**Bacteroides thetaiotaomicron nqrB Na(+)-translocating NADH-quinone reductase subunit B [Q8A8K8]**

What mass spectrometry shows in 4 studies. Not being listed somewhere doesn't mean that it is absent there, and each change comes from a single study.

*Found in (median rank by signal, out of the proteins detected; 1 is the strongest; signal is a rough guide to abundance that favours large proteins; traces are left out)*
- cultured cells (Bacteroides thetaiotaomicron with Agathobacter rectalis)	no. 640 of 2000 (1 study)
- cultured cells	no. 710 of 2000 (3 studies, 530 to 920)

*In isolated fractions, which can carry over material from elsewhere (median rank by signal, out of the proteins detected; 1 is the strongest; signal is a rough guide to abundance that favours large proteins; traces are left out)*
- cultured cells, membranes	no. 200 of 3200 (1 study)